# Cricetulus griseus I79_013857 Thimet oligopeptidase

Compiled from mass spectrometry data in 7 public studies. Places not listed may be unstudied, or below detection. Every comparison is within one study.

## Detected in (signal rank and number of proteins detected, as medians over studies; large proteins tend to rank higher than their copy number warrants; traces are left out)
* CHO-K1 cells; no. 240 of 3000 (5 studies, 200 to 650)
* CHO-K1GS cells; no. 940 of 4700 (1 study)

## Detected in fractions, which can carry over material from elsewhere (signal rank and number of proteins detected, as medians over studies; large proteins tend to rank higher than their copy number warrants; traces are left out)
* CHO cells, culture medium; no. 290 of 1400 (1 study)
* CHO cells, subcellular fractions pooled; no. 900 of 4600 (1 study)